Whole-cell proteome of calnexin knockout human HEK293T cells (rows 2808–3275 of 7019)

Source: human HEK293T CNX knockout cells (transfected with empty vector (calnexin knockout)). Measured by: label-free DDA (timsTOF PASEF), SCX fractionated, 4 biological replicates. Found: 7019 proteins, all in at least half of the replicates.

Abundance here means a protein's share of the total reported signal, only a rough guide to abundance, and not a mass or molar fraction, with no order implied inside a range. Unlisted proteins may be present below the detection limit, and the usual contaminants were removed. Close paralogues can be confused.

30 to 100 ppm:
gene name,name
AAK1,AP2-associated protein kinase 1
ACBD6,Acyl-CoA-binding domain-containing protein 6
ACOT13,Acyl-coenzyme A thioesterase 13
ACOT8,Acyl-coenzyme A thioesterase 8
ACOT9,"Acyl-coenzyme A thioesterase 9, mitochondrial"
ACOX1,Peroxisomal acyl-coenzyme A oxidase 1
ACSF3,"Malonate--CoA ligase ACSF3, mitochondrial"
ACTBL2,Beta-actin-like protein 2
ADAM9,Disintegrin and metalloproteinase domain-containing protein 9
ADISSP,Adipose-secreted signaling protein
AFG2B,ATPase family gene 2 protein homolog B
ALDH1A2,Retinal dehydrogenase 2
AMZ2,Archaemetzincin-2
ANAPC1,Anaphase-promoting complex subunit 1
ANKHD1,Ankyrin repeat and KH domain-containing protein 1
AP1S1,AP-1 complex subunit sigma-1A
AP3S1,AP-3 complex subunit sigma-1
APIP,Methylthioribulose-1-phosphate dehydratase
APOO,MICOS complex subunit MIC26
ARAF,Serine/threonine-protein kinase A-Raf
ARHGEF1,Rho guanine nucleotide exchange factor 1
ARHGEF2,Rho guanine nucleotide exchange factor 2
ARMCX3,Armadillo repeat-containing X-linked protein 3
ARPC1B,Actin-related protein 2/3 complex subunit 1B
ARPIN,Arpin
ASPH,Aspartyl/asparaginyl beta-hydroxylase
ASRGL1,Isoaspartyl peptidase/L-asparaginase
ATAD5,ATPase family AAA domain-containing protein 5
ATG2B,Autophagy-related protein 2 homolog B
ATL3,Atlastin-3
ATP13A1,Endoplasmic reticulum transmembrane helix translocase
ATP1A3,Sodium/potassium-transporting ATPase subunit alpha-3
ATP1B1,Sodium/potassium-transporting ATPase subunit beta-1
ATP6AP2,Renin receptor
AURKA,Aurora kinase A
BABAM2,BRISC and BRCA1-A complex member 2
BAG5,BAG family molecular chaperone regulator 5
BAIAP2,BAR/IMD domain-containing adapter protein 2
BAIAP2L1,BAR/IMD domain-containing adapter protein 2-like 1
BCKDHB,"2-oxoisovalerate dehydrogenase subunit beta, mitochondrial"
BCOR,BCL-6 corepressor
BET1,BET1 homolog
BICD2,Protein bicaudal D homolog 2
BIRC2,Baculoviral IAP repeat-containing protein 2
BIRC6,Dual E2 ubiquitin-conjugating enzyme/E3 ubiquitin-protein ligase BIRC6
BLOC1S1,Biogenesis of lysosome-related organelles complex 1 subunit 1
BRAT1,Integrator complex assembly factor BRAT1
BRD8,Bromodomain-containing protein 8
BUD31,Protein BUD31 homolog
C11orf54,Ester hydrolase C11orf54
C3orf38,Uncharacterized protein C3orf38
CAMK2D,Calcium/calmodulin-dependent protein kinase type II subunit delta
CAMSAP2,Calmodulin-regulated spectrin-associated protein 2
CASP3,Caspase-3
CBX5,Chromobox protein homolog 5
CC2D1A,Coiled-coil and C2 domain-containing protein 1A
CCDC25,Coiled-coil domain-containing protein 25
CCDC86,Coiled-coil domain-containing protein 86
CCZ1/CCZ1B,Vacuolar fusion protein CCZ1 homolog
CDC40,Pre-mRNA-processing factor 17
CDC42BPA,Serine/threonine-protein kinase MRCK alpha
CDC42BPB,Serine/threonine-protein kinase MRCK beta
CDC7,Cell division cycle 7-related protein kinase
CDK12,Cyclin-dependent kinase 12
CDK5RAP3,CDK5 regulatory subunit-associated protein 3
CDK9,Cyclin-dependent kinase 9
CDKAL1,Threonylcarbamoyladenosine tRNA methylthiotransferase
CERT1,Ceramide transfer protein
CHAF1A,Chromatin assembly factor 1 subunit A
CHMP6,Charged multivesicular body protein 6
CHP1,Calcineurin B homologous protein 1
CHTF18,Chromosome transmission fidelity protein 18 homolog
CLK3,Dual specificity protein kinase CLK3
CLN5,Bis(monoacylglycero)phosphate synthase CLN5
CLP1,Polyribonucleotide 5'-hydroxyl-kinase Clp1
CLPTM1L,Lipid scramblase CLPTM1L
CMC1,COX assembly mitochondrial protein homolog
CMTR1,Cap-specific mRNA (nucleoside-2'-O-)-methyltransferase 1
COA7,Cytochrome c oxidase assembly factor 7
COG2,Conserved oligomeric Golgi complex subunit 2
COG5,Conserved oligomeric Golgi complex subunit 5
COG7,Conserved oligomeric Golgi complex subunit 7
COMMD10,COMM domain-containing protein 10
COMMD9,COMM domain-containing protein 9
COPS9,COP9 signalosome complex subunit 9
COQ5,"2-methoxy-6-polyprenyl-1,4-benzoquinol methylase, mitochondrial"
COX7A2L,"Cytochrome c oxidase subunit 7A2-like, mitochondrial"
CPD,Carboxypeptidase D
CPSF4,Cleavage and polyadenylation specificity factor subunit 4
CRNKL1,Crooked neck-like protein 1
CRYGD,Gamma-crystallin D
CTSB,Cathepsin B
CTU2,Cytoplasmic tRNA 2-thiolation protein 2
CUL2,Cullin-2
CUL4A,Cullin-4A
CUSTOS,Protein CUSTOS
CWC22,Pre-mRNA-splicing factor CWC22 homolog
CYB5A,Cytochrome b5
CYFIP1,Cytoplasmic FMR1-interacting protein 1
DACH1,Dachshund homolog 1
DBT,"Lipoamide acyltransferase component of branched-chain alpha-keto acid dehydrogenase complex, mitochondrial"
DCK,Deoxycytidine kinase
DCP1B,mRNA-decapping enzyme 1B
DCTD,Deoxycytidylate deaminase
DCTN5,Dynactin subunit 5
DCTN6,Dynactin subunit 6
DDX51,ATP-dependent RNA helicase DDX51
DGCR8,Microprocessor complex subunit DGCR8
DHX34,Probable ATP-dependent RNA helicase DHX34
DHX57,Putative ATP-dependent RNA helicase DHX57
DHX8,ATP-dependent RNA helicase DHX8
DICER1,Endoribonuclease Dicer
DLG1,Disks large homolog 1
DLGAP5,Disks large-associated protein 5
DNAJB12,DnaJ homolog subfamily B member 12
DNAJC13,DnaJ homolog subfamily C member 13
DNAJC17,DnaJ homolog subfamily C member 17
DNAJC5,DnaJ homolog subfamily C member 5
DNAL1,Dynein axonemal light chain 1
DPH6,Diphthine--ammonia ligase
DPYSL4,Dihydropyrimidinase-related protein 4
DTL,Denticleless protein homolog
DTNBP1,Dysbindin
DUS1L,tRNA-dihydrouridine(16/17) synthase [NAD(P)(+)]-like
DUS3L,tRNA-dihydrouridine(47) synthase [NAD(P)(+)]-like
DUSP12,Dual specificity protein phosphatase 12
EBNA1BP2,Probable rRNA-processing protein EBP2
EFHD2,EF-hand domain-containing protein D2
EGLN1,Egl nine homolog 1
EHMT2,Histone-lysine N-methyltransferase EHMT2
EIF2B4,Translation initiation factor eIF2B subunit delta
EIF4G3,Eukaryotic translation initiation factor 4 gamma 3
ELP3,Elongator complex protein 3
EMC4,ER membrane protein complex subunit 4
EMG1,Ribosomal RNA small subunit methyltransferase NEP1
EPHA2,Ephrin type-A receptor 2
EPN2,Epsin-2
ERGIC1,Endoplasmic reticulum-Golgi intermediate compartment protein 1
ERLIN1,Erlin-1
FAM120A,Constitutive coactivator of PPAR-gamma-like protein 1
FAM136A,Protein FAM136A
FAM76A,Protein FAM76A
FANCB,Fanconi anemia group B protein
FBH1,F-box DNA helicase 1
FBXW11,F-box/WD repeat-containing protein 11
FLOT1,Flotillin-1
FRG1,Protein FRG1
FUCA1,Tissue alpha-L-fucosidase
GALM,Galactose mutarotase
GATD1,Glutamine amidotransferase-like class 1 domain-containing protein 1
GCAT,"2-amino-3-ketobutyrate coenzyme A ligase, mitochondrial"
GEMIN6,Gem-associated protein 6
GET4,Golgi to ER traffic protein 4 homolog
GFUS,GDP-L-fucose synthase
GINS1,DNA replication complex GINS protein PSF1
GIT1,ARF GTPase-activating protein GIT1
GNAI2,Guanine nucleotide-binding protein G(i) subunit alpha-2
GOLGA2,Golgin subfamily A member 2
GOLIM4,Golgi integral membrane protein 4
GOLPH3L,Golgi phosphoprotein 3-like
GOPC,Golgi-associated PDZ and coiled-coil motif-containing protein
GPAT4,Glycerol-3-phosphate acyltransferase 4
GPX4,Phospholipid hydroperoxide glutathione peroxidase GPX4
GSE1,Genetic suppressor element 1
GTF2E1,General transcription factor IIE subunit 1
GTPBP4,GTP-binding protein 4
HAUS6,HAUS augmin-like complex subunit 6
HDDC3,"Guanosine-3',5'-bis(diphosphate) 3'-pyrophosphohydrolase MESH1"
HELLS,Lymphoid-specific helicase
HLA-C,"HLA class I histocompatibility antigen, C alpha chain"
HLTF,Helicase-like transcription factor
HMG20A,High mobility group protein 20A
HMGA1,High mobility group protein HMG-I/HMG-Y
HOOK3,Protein Hook homolog 3
HP1BP3,Heterochromatin protein 1-binding protein 3
HPF1,Histone PARylation factor 1
HSD17B11,Estradiol 17-beta-dehydrogenase 11
HSF1,Heat shock factor protein 1
IKBIP,Inhibitor of nuclear factor kappa-B kinase-interacting protein
INTS2,Integrator complex subunit 2
INTS7,Integrator complex subunit 7
IQGAP2,Ras GTPase-activating-like protein IQGAP2
IREB2,Iron-responsive element-binding protein 2
IRF2BP1,Interferon regulatory factor 2-binding protein 1
ISY1,Pre-mRNA-splicing factor ISY1 homolog
KCMF1,E3 ubiquitin-protein ligase KCMF1
KCTD3,BTB/POZ domain-containing protein KCTD3
KCTD5,BTB/POZ domain-containing protein KCTD5
KDM3B,Lysine-specific demethylase 3B
KIF1A,Kinesin-like protein KIF1A
KLHL11,Kelch-like protein 11
LANCL2,LanC-like protein 2
LIG3,DNA ligase 3
LSM14A,Protein LSM14 homolog A
LTN1,E3 ubiquitin-protein ligase listerin
MAGED4,Melanoma-associated antigen D4
MALSU1,Mitochondrial assembly of ribosomal large subunit protein 1
MAP2K4,Dual specificity mitogen-activated protein kinase kinase 4
MAP3K4,Mitogen-activated protein kinase kinase kinase 4
MAP7,Ensconsin
MAP7D3,MAP7 domain-containing protein 3
MAPK7,Mitogen-activated protein kinase 7
MAPKAPK3,MAP kinase-activated protein kinase 3
MARK2,Serine/threonine-protein kinase MARK2
MED20,Mediator of RNA polymerase II transcription subunit 20
MED27,Mediator of RNA polymerase II transcription subunit 27
MED29,Mediator of RNA polymerase II transcription subunit 29
METTL14,N(6)-adenosine-methyltransferase non-catalytic subunit METTL14
MLF2,Myeloid leukemia factor 2
MOCS3,Adenylyltransferase and sulfurtransferase MOCS3
MON2,Protein MON2 homolog
MOV10,Helicase MOV-10
MPG,DNA-3-methyladenine glycosylase
MPV17,Mitochondrial inner membrane protein Mpv17
MRM3,"rRNA methyltransferase 3, mitochondrial"
MRPL16,Large ribosomal subunit protein uL16m
MRPL27,Large ribosomal subunit protein bL27m
MRPL3,Large ribosomal subunit protein uL3m
MRPL30,Large ribosomal subunit protein uL30m
MRPL55,Large ribosomal subunit protein mL55
MRPS21,Small ribosomal subunit protein bS21m
MRPS28,Small ribosomal subunit protein bS1m
MT-ATP8,ATP synthase F(0) complex subunit 8
MT-ND1,NADH-ubiquinone oxidoreductase chain 1
MTCH1,Mitochondrial carrier homolog 1
MTMR6,"Phosphatidylinositol-3,5-bisphosphate 3-phosphatase MTMR6"
MTR,Methionine synthase
MTX1,Metaxin-1
MYEF2,Myelin expression factor 2
NAA20,N-alpha-acetyltransferase 20
NADK2,"NAD kinase 2, mitochondrial"
NCKIPSD,NCK-interacting protein with SH3 domain
NDC80,Kinetochore protein NDC80 homolog
NDUFA12,NADH dehydrogenase [ubiquinone] 1 alpha subcomplex subunit 12
NDUFA2,NADH dehydrogenase [ubiquinone] 1 alpha subcomplex subunit 2
NDUFAF1,"Complex I intermediate-associated protein 30, mitochondrial"
NDUFB11,"NADH dehydrogenase [ubiquinone] 1 beta subcomplex subunit 11, mitochondrial"
NDUFB5,"NADH dehydrogenase [ubiquinone] 1 beta subcomplex subunit 5, mitochondrial"
NDUFB8,"NADH dehydrogenase [ubiquinone] 1 beta subcomplex subunit 8, mitochondrial"
NDUFS6,"NADH dehydrogenase [ubiquinone] iron-sulfur protein 6, mitochondrial"
NDUFS7,"NADH dehydrogenase [ubiquinone] iron-sulfur protein 7, mitochondrial"
NECAP1,Adaptin ear-binding coat-associated protein 1
NEFL,Neurofilament light polypeptide
NELFCD,Negative elongation factor C/D
NEMF,Ribosome quality control complex subunit NEMF
NEPRO,Nucleolus and neural progenitor protein
NF1,Neurofibromin
NFS1,Cysteine desulfurase
NHEJ1,Non-homologous end-joining factor 1
NIP7,60S ribosome subunit biogenesis protein NIP7 homolog
NIPSNAP3A,Protein NipSnap homolog 3A
NKAP,NF-kappa-B-activating protein
NOL11,Nucleolar protein 11
NOPCHAP1,NOP protein chaperone 1
NPC1,NPC intracellular cholesterol transporter 1
NQO2,Ribosyldihydronicotinamide dehydrogenase [quinone]
NT5C3A,Cytosolic 5'-nucleotidase 3A
NTAN1,Protein N-terminal asparagine amidohydrolase
NUDCD3,NudC domain-containing protein 3
OBI1,ORC ubiquitin ligase 1
OCRL,Inositol polyphosphate 5-phosphatase OCRL
OSBPL8,Oxysterol-binding protein-related protein 8
OXA1L,Mitochondrial inner membrane protein OXA1L
PAIP2B,Polyadenylate-binding protein-interacting protein 2B
PAK1,Serine/threonine-protein kinase PAK 1
PARN,Poly(A)-specific ribonuclease PARN
PARVA,Alpha-parvin
PATL1,Protein PAT1 homolog 1
PAWR,PRKC apoptosis WT1 regulator protein
PBX1,Pre-B-cell leukemia transcription factor 1
PCK2,"Phosphoenolpyruvate carboxykinase [GTP], mitochondrial"
PCLAF,PCNA-associated factor
PCYT2,Ethanolamine-phosphate cytidylyltransferase
PDF,"Peptide deformylase, mitochondrial"
PDHX,"Pyruvate dehydrogenase protein X component, mitochondrial"
PDRG1,p53 and DNA damage-regulated protein 1
PDS5B,Sister chromatid cohesion protein PDS5 homolog B
PDXP,Chronophin
PEX14,Peroxisomal membrane protein PEX14
PFKFB2,"6-phosphofructo-2-kinase/fructose-2,6-bisphosphatase 2"
PHF3,PHD finger protein 3
PI4KA,Phosphatidylinositol 4-kinase alpha
PIGK,GPI-anchor transamidase
PKN1,Serine/threonine-protein kinase N1
POLB,DNA polymerase beta
POLE4,DNA polymerase epsilon subunit 4
POLR1F,DNA-directed RNA polymerase I subunit RPA43
POLR1G,DNA-directed RNA polymerase I subunit RPA34
POLR2I,DNA-directed RNA polymerase II subunit RPB9
POLR3F,DNA-directed RNA polymerase III subunit RPC6
PPAN,Suppressor of SWI4 1 homolog
PPFIA1,Liprin-alpha-1
PPM1A,Protein phosphatase 1A
PPOX,Protoporphyrinogen oxidase
PPP1R14A,Protein phosphatase 1 regulatory subunit 14A
PPP4R1,Serine/threonine-protein phosphatase 4 regulatory subunit 1
PPP6R1,Serine/threonine-protein phosphatase 6 regulatory subunit 1
PPWD1,Peptidylprolyl isomerase domain and WD repeat-containing protein 1
PRCP,Lysosomal Pro-X carboxypeptidase
PRKCI,Protein kinase C iota type
PRPF38B,Pre-mRNA-splicing factor 38B
PRPF39,Pre-mRNA-processing factor 39
PSMG3,Proteasome assembly chaperone 3
PSPH,Phosphoserine phosphatase
PTGR2,Prostaglandin reductase 2
PUDP,Pseudouridine-5'-phosphatase
PYM1,Partner of Y14 and mago
QPRT,Nicotinate-nucleotide pyrophosphorylase [carboxylating]
QRSL1,"Glutamyl-tRNA(Gln) amidotransferase subunit A, mitochondrial"
QSER1,Glutamine and serine-rich protein 1
QSOX2,Sulfhydryl oxidase 2
QTRT1,Queuine tRNA-ribosyltransferase catalytic subunit 1
RAB18,Ras-related protein Rab-18
RAB3IP,Rab-3A-interacting protein
RABGGTA,Geranylgeranyl transferase type-2 subunit alpha
RAD51,DNA repair protein RAD51 homolog 1
RAF1,RAF proto-oncogene serine/threonine-protein kinase
RALGAPB,Ral GTPase-activating protein subunit beta
RALY,RNA-binding protein Raly
RAP1A,Ras-related protein Rap-1A
RBBP6,E3 ubiquitin-protein ligase RBBP6
RBBP9,Serine hydrolase RBBP9
RBFOX2/RBFOX1,RNA binding protein fox-1 homolog 2
RBM34,RNA-binding protein 34
RBM6,RNA-binding protein 6
RBMS1,"RNA-binding motif, single-stranded-interacting protein 1"
RCC1L,RCC1-like G exchanging factor-like protein
RCCD1,RCC1 domain-containing protein 1
RDH13,Retinol dehydrogenase 13
REEP5,Receptor expression-enhancing protein 5
RELA,Transcription factor p65
RETREG3,Reticulophagy regulator 3
RFC1,Replication factor C subunit 1
RHOG,Rho-related GTP-binding protein RhoG
RING1,E3 ubiquitin-protein ligase RING1
RNASET2,Ribonuclease T2
RNF113A,E3 ubiquitin-protein ligase RNF113A
RNF214,RING finger protein 214
ROCK2,Rho-associated protein kinase 2
RPP40,Ribonuclease P protein subunit p40
RPRD2,Regulation of nuclear pre-mRNA domain-containing protein 2
RPS6KA3,Ribosomal protein S6 kinase alpha-3
RRAGC,Ras-related GTP-binding protein C
RRP1,Ribosomal RNA processing protein 1 homolog A
RRP8,Ribosomal RNA-processing protein 8
RRS1,Ribosome biogenesis regulatory protein homolog
RSL1D1,Ribosomal L1 domain-containing protein 1
RWDD1,RWD domain-containing protein 1
S100A13,Protein S100-A13
SAFB,Scaffold attachment factor B1
SAP30,Histone deacetylase complex subunit SAP30
SARS2,"Serine--tRNA ligase, mitochondrial"
SCAF1,"Splicing factor, arginine/serine-rich 19"
SCRN3,Secernin-3
SDAD1,Protein SDA1 homolog
SDF2,Stromal cell-derived factor 2
SEC11A,Signal peptidase complex catalytic subunit SEC11A
SEC24D,Protein transport protein Sec24D
SEC61B,Protein transport protein Sec61 subunit beta
SEPHS2,"Selenide, water dikinase 2"
SEPTIN6,Septin-6
SETD1A,Histone-lysine N-methyltransferase SETD1A
SETMAR,Histone-lysine N-methyltransferase SETMAR
SGF29,SAGA-associated factor 29
SHCBP1,SHC SH2 domain-binding protein 1
SIRT1,NAD-dependent protein deacetylase sirtuin-1
SLC12A2,Solute carrier family 12 member 2
SLC25A12,"Electrogenic aspartate/glutamate antiporter SLC25A12, mitochondrial"
SLC25A20,Mitochondrial carnitine/acylcarnitine carrier protein
SLX9,Ribosome biogenesis protein SLX9 homolog
SMARCAD1,SWI/SNF-related matrix-associated actin-dependent regulator of chromatin subfamily A containing DEAD/H box 1
SNUPN,Snurportin-1
SNX4,Sorting nexin-4
SON,Protein SON
SORT1,Sortilin
SPAST,Spastin
SPC25,Kinetochore protein Spc25
SPG21,Maspardin
SRR,Serine racemase
SRSF9,Serine/arginine-rich splicing factor 9
STARD7,"StAR-related lipid transfer protein 7, mitochondrial"
STEEP1,STING ER exit protein
STK24,Serine/threonine-protein kinase 24
STK38,Serine/threonine-protein kinase 38
STK4,Serine/threonine-protein kinase 4
STRBP,Spermatid perinuclear RNA-binding protein
STX4,Syntaxin-4
SUN2,SUN domain-containing protein 2
SUPV3L1,"ATP-dependent RNA helicase SUPV3L1, mitochondrial"
SYNE1,Nesprin-1
SYNJ2BP,Synaptojanin-2-binding protein
SYPL1,Synaptophysin-like protein 1
TAF6L,TAF6-like RNA polymerase II p300/CBP-associated factor-associated factor 65 kDa subunit 6L
TAMM41,"Phosphatidate cytidylyltransferase, mitochondrial"
TARBP1,tRNA (guanosine(18)-2'-O)-methyltransferase TARBP1
TBC1D10B,TBC1 domain family member 10B
TBCC,Tubulin-specific chaperone C
TBK1,Serine/threonine-protein kinase TBK1
TBPL1,TATA box-binding protein-like 1
TEPSIN,AP-4 complex accessory subunit Tepsin
THOC7,THO complex subunit 7
TIMM10,Mitochondrial import inner membrane translocase subunit Tim10
TIMM17A,Mitochondrial import inner membrane translocase subunit Tim17-A
TIMM22,Mitochondrial import inner membrane translocase subunit Tim22
TIMMDC1,"Complex I assembly factor TIMMDC1, mitochondrial"
TLE3,Transducin-like enhancer protein 3
TMEM11,"Transmembrane protein 11, mitochondrial"
TMEM126A,Transmembrane protein 126A
TMEM201,Transmembrane protein 201
TMEM209,Transmembrane protein 209
TMEM70,"Transmembrane protein 70, mitochondrial"
TNS3,Tensin-3
TOR1AIP1,Torsin-1A-interacting protein 1
TOX4,TOX high mobility group box family member 4
TPX2,Targeting protein for Xklp2
TRIM33,E3 ubiquitin-protein ligase TRIM33
TRIP10,Cdc42-interacting protein 4
TRIP11,Thyroid receptor-interacting protein 11
TRIP12,E3 ubiquitin-protein ligase TRIP12
TRIR,Telomerase RNA component interacting RNase
TRMT2A,tRNA (uracil-5-)-methyltransferase homolog A
TTC5,Tetratricopeptide repeat protein 5
TTC9C,Tetratricopeptide repeat protein 9C
TTI1,TELO2-interacting protein 1 homolog
TTK,Dual specificity protein kinase TTK
TUBGCP2,Gamma-tubulin complex component 2
TUBGCP3,Gamma-tubulin complex component 3
TUBGCP4,Gamma-tubulin complex component 4
TXNL4A,Thioredoxin-like protein 4A
UBAC1,Ubiquitin-associated domain-containing protein 1
UBAC2,Ubiquitin-associated domain-containing protein 2
UBE4B,Ubiquitin conjugation factor E4 B
UBL5,Ubiquitin-like protein 5
UBR2,E3 ubiquitin-protein ligase UBR2
UBXN7,UBX domain-containing protein 7
UFSP2,Ufm1-specific protease 2
URB2,Unhealthy ribosome biogenesis protein 2 homolog
USP1,Ubiquitin carboxyl-terminal hydrolase 1
USP4,Ubiquitin carboxyl-terminal hydrolase 4
UTP14A,U3 small nucleolar RNA-associated protein 14 homolog A
VPS33A,Vacuolar protein sorting-associated protein 33A
VPS36,Vacuolar protein-sorting-associated protein 36
VPS51,Vacuolar protein sorting-associated protein 51 homolog
VPS52,Vacuolar protein sorting-associated protein 52 homolog
VTI1B,Vesicle transport through interaction with t-SNAREs homolog 1B
WASHC4,WASH complex subunit 4
WBP2,WW domain-binding protein 2
WDR48,WD repeat-containing protein 48
WDR7,WD repeat-containing protein 7
WDR70,WD repeat-containing protein 70
WDR73,Integrator complex assembly factor WDR73
WDR75,WD repeat-containing protein 75
WIPI2,WD repeat domain phosphoinositide-interacting protein 2
WRAP73,WD repeat-containing protein WRAP73
WTAP,Pre-mRNA-splicing regulator WTAP
YEATS4,YEATS domain-containing protein 4
YJU2,Splicing factor YJU2
ZC3H13,Zinc finger CCCH domain-containing protein 13
ZC3HC1,Zinc finger C3HC-type protein 1
ZMYM4,Zinc finger MYM-type protein 4
ZNF24,Zinc finger protein 24
ZNF281,Zinc finger protein 281
ZNF512,Zinc finger protein 512
ZNF574,Zinc finger protein 574
ZNF787,Zinc finger protein 787
ZNF830,Zinc finger protein 830
ZNHIT2,Zinc finger HIT domain-containing protein 2
ZZEF1,Zinc finger ZZ-type and EF-hand domain-containing protein 1